# SAMM50 (SAMM50 sorting and assembly machinery component), Chlorocebus sabaeus

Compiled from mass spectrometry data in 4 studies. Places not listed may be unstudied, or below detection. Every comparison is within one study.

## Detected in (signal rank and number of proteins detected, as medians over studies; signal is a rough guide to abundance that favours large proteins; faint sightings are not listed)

- COS-7 cells | no. 980 of 7900 (1 study)
- Vero E6 cells (Chlorocebus sabaeus with Severe acute respiratory syndrome coronavirus 2) | no. 1400 of 4400 (3 studies, 1100 to 1700)
- Vero E6 cells | no. 2000 of 5100 (2 studies, 1400 to 2600)